Hep21 protein (HEP21) in Gallus gallus

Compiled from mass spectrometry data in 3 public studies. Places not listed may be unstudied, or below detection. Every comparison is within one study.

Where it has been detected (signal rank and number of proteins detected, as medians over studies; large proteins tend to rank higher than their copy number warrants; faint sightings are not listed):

egg vitelline membrane | rank 23 of 120 (1 study)
midbrain | rank 620 of 5800 (1 study)

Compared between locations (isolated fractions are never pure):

Gallus gallus embryo cells; migrasomes (collagen) vs cell body: 8.7-fold higher (n=3)